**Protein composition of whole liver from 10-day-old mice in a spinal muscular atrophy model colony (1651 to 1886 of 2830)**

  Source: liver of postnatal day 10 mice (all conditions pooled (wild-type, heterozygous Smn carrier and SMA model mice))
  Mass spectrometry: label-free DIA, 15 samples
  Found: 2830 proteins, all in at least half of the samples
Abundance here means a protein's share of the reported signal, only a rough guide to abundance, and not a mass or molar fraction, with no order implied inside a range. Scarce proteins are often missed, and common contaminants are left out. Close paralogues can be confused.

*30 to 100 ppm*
Symbol	Protein id	Description
Abca1	P41233	Phospholipid-transporting ATPase ABCA1
Abhd16a	Q9Z1Q2	Phosphatidylserine lipase ABHD16A
Abi1	Q8CBW3	Abl interactor 1
Acin1	Q9JIX8	Apoptotic chromatin condensation inducer in the nucleus
Acot3	Q9QYR7	Acyl-coenzyme A thioesterase 3
Actl6a	Q9Z2N8	Actin-like protein 6A
Adsl	P54822	Adenylosuccinate lyase
Ahsa1	Q8BK64	Activator of 90 kDa heat shock protein ATPase homolog 1
Akap1	O08715	A-kinase anchor protein 1, mitochondrial
Akt1s1	Q9D1F4	Proline-rich AKT1 substrate 1
Aldoc	P05063	Fructose-bisphosphate aldolase C
Amdhd2	Q8JZV7	N-acetylglucosamine-6-phosphate deacetylase
Anxa11	P97384	Annexin A11
Ap1m1	P35585	AP-1 complex subunit mu-1
Ap2a1	P17426	AP-2 complex subunit alpha-1
Araf	P04627	Serine/threonine-protein kinase A-Raf
Arhgap17	Q3UIA2	Rho GTPase-activating protein 17
Atl2	Q6PA06	Atlastin-2
Atp13a1	Q9EPE9	Endoplasmic reticulum transmembrane helix translocase
Atp5mk	Q78IK2	ATP synthase F(0) complex subunit k, mitochondrial
Atxn2l	Q7TQH0	Ataxin-2-like protein
Bche	Q03311	Cholinesterase
Bcl2l13	P59017	Bcl-2-like protein 13
Btf3	Q64152	Transcription factor BTF3
Ca14	Q9WVT6	Carbonic anhydrase 14
Cad	B2RQC6	Multifunctional protein CAD
Casp7	P97864	Caspase-7
Ccar2	Q8VDP4	Cell cycle and apoptosis regulator protein 2
Cd2ap	Q9JLQ0	CD2-associated protein
Cdc42bpb	Q7TT50	Serine/threonine-protein kinase MRCK beta
Cdk5rap3	Q99LM2	CDK5 regulatory subunit-associated protein 3
Celf1	P28659	CUGBP Elav-like family member 1
Cherp	Q8CGZ0	Calcium homeostasis endoplasmic reticulum protein
Cisd1	Q91WS0	CDGSH iron-sulfur domain-containing protein 1
Clec4f	P70194	C-type lectin domain family 4 member F
Cnpy3	Q9DAU1	Protein canopy homolog 3
Coa7	Q921H9	Cytochrome c oxidase assembly factor 7
Cobll1	Q3UMF0	Cordon-bleu protein-like 1
Copg2	Q9QXK3	Coatomer subunit gamma-2
Cops8	Q8VBV7	COP9 signalosome complex subunit 8
Coq4	Q8BGB8	Ubiquinone biosynthesis protein COQ4 homolog, mitochondrial
Creg1	O88668	Protein CREG1
Creld1	Q91XD7	Protein disulfide isomerase Creld1
Csk	P41241	Tyrosine-protein kinase CSK
Ctsg	P28293	Cathepsin G
Cyp2d11	P24457	Cytochrome P450 2D11
Cyrib	Q921M7	CYFIP-related Rac1 interactor B
Dcakd	Q8BHC4	Dephospho-CoA kinase domain-containing protein
Ddx17	Q501J6	Probable ATP-dependent RNA helicase DDX17
Ddx46	Q569Z5	Probable ATP-dependent RNA helicase DDX46
Deptor	Q570Y9	DEP domain-containing mTOR-interacting protein
Dhrs7b	Q99J47	Dehydrogenase/reductase SDR family member 7B
Diaph1	O08808	Protein diaphanous homolog 1
Dpm1	O70152	Dolichol-phosphate mannosyltransferase subunit 1
Dpp4	P28843	Dipeptidyl peptidase 4
Dsp	E9Q557	Desmoplakin
Ece1	Q4PZA2	Endothelin-converting enzyme 1
Ecpas	Q6PDI5	Proteasome adapter and scaffold protein ECM29
Eea1	Q8BL66	Early endosome antigen 1
Eif5b	Q05D44	Eukaryotic translation initiation factor 5B
Emilin1	Q99K41	EMILIN-1
Eml2	Q7TNG5	Echinoderm microtubule-associated protein-like 2
Epb41l2	O70318	Band 4.1-like protein 2
Ergic3	Q9CQE7	Endoplasmic reticulum-Golgi intermediate compartment protein 3
Ero1a	Q8R180	ERO1-like protein alpha
Etnppl	Q8BWU8	Ethanolamine-phosphate phospho-lyase
Ezr	P26040	Ezrin
F10	O88947	Coagulation factor X
Fam234a	Q8C0Z1	Protein FAM234A
Farsa	Q8C0C7	Phenylalanine--tRNA ligase alpha subunit
Fkbp3	Q62446	Peptidyl-prolyl cis-trans isomerase FKBP3
Gaa	P70699	Lysosomal alpha-glucosidase
Gfer	P56213	FAD-linked sulfhydryl oxidase ALR
Gm2a	Q60648	Ganglioside GM2 activator
Gmfb	Q9CQI3	Glia maturation factor beta
Gorasp2	Q99JX3	Golgi reassembly-stacking protein 2
Grb14	Q9JLM9	Growth factor receptor-bound protein 14
Gsk3b	Q9WV60	Glycogen synthase kinase-3 beta
Gstt3	Q99L20	Glutathione S-transferase theta-3
Hck	P08103	Tyrosine-protein kinase HCK
Hm13	Q9D8V0	Signal peptide peptidase
Hmox2	O70252	Heme oxygenase 2
Hsd3b1	P24815	3 beta-hydroxysteroid dehydrogenase/Delta 5-->4-isomerase type 1
Icam1	P13597	Intercellular adhesion molecule 1
Ide	Q9JHR7	Insulin-degrading enzyme
Igkc	P01837	Immunoglobulin kappa constant
Ik	Q9Z1M8	Protein Red
Inpp1	P49442	Inositol polyphosphate 1-phosphatase
Isca2	Q9DCB8	Iron-sulfur cluster assembly 2 homolog, mitochondrial
Kif5b	Q61768	Kinesin-1 heavy chain
L3hypdh	Q9CXA2	Trans-L-3-hydroxyproline dehydratase
Lamb1	P02469	Laminin subunit beta-1
Lars2	Q8VDC0	Probable leucine--tRNA ligase, mitochondrial
Lgals3	P16110	Galectin-3
Lmf1	Q3U3R4	Lipase maturation factor 1
Lpgat1	Q91YX5	Acyl-CoA:lysophosphatidylglycerol acyltransferase 1
Lrrc40	Q9CRC8	Leucine-rich repeat-containing protein 40
Lsm12	Q9D0R8	Protein LSM12
Lsm6	P62313	U6 snRNA-associated Sm-like protein LSm6
Lypla2	Q9WTL7	Acyl-protein thioesterase 2
M6pr	P24668	Cation-dependent mannose-6-phosphate receptor
Macrod1	Q922B1	ADP-ribose glycohydrolase MACROD1
Map4	P27546	Microtubule-associated protein 4
Mapre1	Q61166	Microtubule-associated protein RP/EB family member 1
Mat2b	Q99LB6	Methionine adenosyltransferase 2 subunit beta
Metap1d	Q9CPW9	Methionine aminopeptidase 1D, mitochondrial
Mindy1	Q76LS9	Ubiquitin carboxyl-terminal hydrolase MINDY-1
Mocs1	Q5RKZ7	Molybdenum cofactor biosynthesis protein 1
Mpo	P11247	Myeloperoxidase
Mrpl37	Q921S7	Large ribosomal subunit protein mL37
Mrpl39	Q9JKF7	Large ribosomal subunit protein mL39
Mrpl45	Q9D0Q7	Large ribosomal subunit protein mL45
Mrpl46	Q9EQI8	Large ribosomal subunit protein mL46
Mrpl49	Q9CQ40	Large ribosomal subunit protein mL49
Mrps22	Q9CXW2	Small ribosomal subunit protein mS22
Mrps23	Q8VE22	Small ribosomal subunit protein mS23
Mvk	Q9R008	Mevalonate kinase
Myo18a	Q9JMH9	Unconventional myosin-XVIIIa
Nae1	Q8VBW6	NEDD8-activating enzyme E1 regulatory subunit
Nanp	Q9CPT3	N-acylneuraminate-9-phosphatase
Napa	Q9DB05	Alpha-soluble NSF attachment protein
Ncstn	P57716	Nicastrin
Ndufa6	Q9CQZ5	NADH dehydrogenase [ubiquinone] 1 alpha subcomplex subunit 6
Ndufs8	Q8K3J1	NADH dehydrogenase [ubiquinone] iron-sulfur protein 8, mitochondrial
Nipsnap3b	Q9CQE1	Protein NipSnap homolog 3B
Nmral1	Q8K2T1	NmrA-like family domain-containing protein 1
Nolc1	E9Q5C9	Nucleolar and coiled-body phosphoprotein 1
Nsf	P46460	Vesicle-fusing ATPase
Nt5c2	Q3V1L4	Cytosolic purine 5'-nucleotidase
Numa1	E9Q7G0	Nuclear mitotic apparatus protein 1
Nup210	Q9QY81	Nuclear pore membrane glycoprotein 210
Nup35	Q8R4R6	Nucleoporin NUP35
Os9	Q8K2C7	Protein OS-9
Osgep	Q8BWU5	tRNA N6-adenosine threonylcarbamoyltransferase
Ovca2	Q9D7E3	Esterase OVCA2
Oxct1	Q9D0K2	Succinyl-CoA:3-ketoacid coenzyme A transferase 1, mitochondrial
Pacsin2	Q9WVE8	Protein kinase C and casein kinase substrate in neurons protein 2
Pafah1b1	P63005	Platelet-activating factor acetylhydrolase IB subunit beta
Palld	Q9ET54	Palladin
Parp9	Q8CAS9	Protein mono-ADP-ribosyltransferase PARP9
Pdcd6ip	Q9WU78	Programmed cell death 6-interacting protein
Pdk2	Q9JK42	[Pyruvate dehydrogenase (acetyl-transferring)] kinase isozyme 2, mitochondrial
Pdlim1	O70400	PDZ and LIM domain protein 1
Pex14	Q9R0A0	Peroxisomal membrane protein PEX14
Pex5	O09012	Peroxisomal targeting signal 1 receptor
Pgam5	Q8BX10	Serine/threonine-protein phosphatase PGAM5, mitochondrial
Pgm2	Q7TSV4	Phosphopentomutase
Pitrm1	Q8K411	Presequence protease, mitochondrial
Plaa	P27612	Phospholipase A-2-activating protein
Pnkp	Q9JLV6	Bifunctional polynucleotide phosphatase/kinase
Pold2	O35654	DNA polymerase delta subunit 2
Pon3	Q62087	Serum paraoxonase/lactonase 3
Ppcs	Q8VDG5	Phosphopantothenate--cysteine ligase
Ppm1b	P36993	Protein phosphatase 1B
Ppm1g	Q61074	Protein phosphatase 1G
Ppp5c	Q60676	Serine/threonine-protein phosphatase 5
Prcp	Q7TMR0	Lysosomal Pro-X carboxypeptidase
Prelp	Q9JK53	Prolargin
Prrc2a	Q7TSC1	Protein PRRC2A
Prrc2c	Q3TLH4	Protein PRRC2C
Psme3	P61290	Proteasome activator complex subunit 3
Ptbp3	Q8BHD7	Polypyrimidine tract-binding protein 3
Ptpn6	P29351	Tyrosine-protein phosphatase non-receptor type 6
Ptprc	P06800	Receptor-type tyrosine-protein phosphatase C
Ptrh2	Q8R2Y8	Peptidyl-tRNA hydrolase 2, mitochondrial
Pura	P42669	Transcriptional activator protein Pur-alpha
Q8VE95	Q8VE95	UPF0598 protein C8orf82 homolog
Rab21	P35282	Ras-related protein Rab-21
Rab27a	Q9ERI2	Ras-related protein Rab-27A
Rae1	Q8C570	mRNA export factor
Ranbp2	Q9ERU9	E3 SUMO-protein ligase RanBP2
Retsat	Q64FW2	All-trans-retinol 13,14-reductase
Rnf114	Q9ET26	E3 ubiquitin-protein ligase RNF114
Rrm1	P07742	Ribonucleoside-diphosphate reductase large subunit
Rtn4ip1	Q924D0	NAD(P)H oxidoreductase RTN4IP1, mitochondrial
RTRAF	Q9CQE8	RNA transcription, translation and transport factor protein
Sart3	Q9JLI8	Spliceosome associated factor 3, U4/U6 recycling protein
Sbds	P70122	Ribosome maturation protein SBDS
Scfd1	Q8BRF7	Sec1 family domain-containing protein 1
Sdf2l1	Q9ESP1	Stromal cell-derived factor 2-like protein 1
Sec63	Q8VHE0	Translocation protein SEC63 homolog
Selenoo	Q9DBC0	Protein adenylyltransferase SelO, mitochondrial
Serpinf2	Q61247	Alpha-2-antiplasmin
Sf3b6	P59708	Splicing factor 3B subunit 6
Sirt3	Q8R104	NAD-dependent protein deacetylase sirtuin-3
Slc25a12	Q8BH59	Electrogenic aspartate/glutamate antiporter SLC25A12, mitochondrial
Smap2	Q7TN29	Stromal membrane-associated protein 2
Smarcc2	Q6PDG5	SWI/SNF complex subunit SMARCC2
Snrnp200	Q6P4T2	U5 small nuclear ribonucleoprotein 200 kDa helicase
Snw1	Q9CSN1	SNW domain-containing protein 1
Snx1	Q9WV80	Sorting nexin-1
Snx6	Q6P8X1	Sorting nexin-6
Snx9	Q91VH2	Sorting nexin-9
Soat2	O88908	Sterol O-acyltransferase 2
Sod3	O09164	Extracellular superoxide dismutase [Cu-Zn]
Spryd4	Q91WK1	SPRY domain-containing protein 4
Spta1	P08032	Spectrin alpha chain, erythrocytic 1
Srp68	Q8BMA6	Signal recognition particle subunit SRP68
Srprb	P47758	Signal recognition particle receptor subunit beta
Srsf2	Q62093	Serine/arginine-rich splicing factor 2
Srsf9	Q9D0B0	Serine/arginine-rich splicing factor 9
Stxbp2	Q64324	Syntaxin-binding protein 2
Taok1	Q5F2E8	Serine/threonine-protein kinase TAO1
Tapbp	Q9R233	Tapasin
Thoc1	Q8R3N6	THO complex subunit 1
Thop1	Q8C1A5	Thimet oligopeptidase
Thrap3	Q569Z6	Thyroid hormone receptor-associated protein 3
Tjp1	P39447	Tight junction protein 1
Tm9sf4	Q8BH24	Transmembrane 9 superfamily member 4
Tmco1	Q921L3	Calcium load-activated calcium channel
Tmem214	Q8BM55	Transmembrane protein 214
Tollip	Q9QZ06	Toll-interacting protein
Ttll12	Q3UDE2	Tubulin--tyrosine ligase-like protein 12
Txlna	Q6PAM1	Alpha-taxilin
Uba3	Q8C878	NEDD8-activating enzyme E1 catalytic subunit
Uba5	Q8VE47	Ubiquitin-like modifier-activating enzyme 5
Ube2l3	P68037	Ubiquitin-conjugating enzyme E2 L3
Ube2l6	Q9QZU9	Ubiquitin/ISG15-conjugating enzyme E2 L6
Ube3a	O08759	Ubiquitin-protein ligase E3A
Ubr4	A2AN08	E3 ubiquitin-protein ligase UBR4
Ufd1	P70362	Ubiquitin recognition factor in ER-associated degradation protein 1
Ugt3a2	Q8JZZ0	UDP-glucuronosyltransferase 3A2
Usp10	P52479	Ubiquitin carboxyl-terminal hydrolase 10
Usp7	Q6A4J8	Ubiquitin carboxyl-terminal hydrolase 7
Vamp3/Vamp2	P63024	Vesicle-associated membrane protein 3
Vamp8	O70404	Vesicle-associated membrane protein 8
Vbp1	P61759	Prefoldin subunit 3
Vps36	Q91XD6	Vacuolar protein-sorting-associated protein 36
Wasf2	Q8BH43	Actin-binding protein WASF2
Wdr77	Q99J09	Methylosome protein WDR77
Xdh	Q00519	Xanthine dehydrogenase/oxidase
Xrcc5	P27641	X-ray repair cross-complementing protein 5
Yme1l1	O88967	ATP-dependent zinc metalloprotease YME1L1
Ythdf2	Q91YT7	YTH domain-containing family protein 2
Ywhab	Q9CQV8	14-3-3 protein beta/alpha
Znf207	Q9JMD0	BUB3-interacting and GLEBS motif-containing protein ZNF207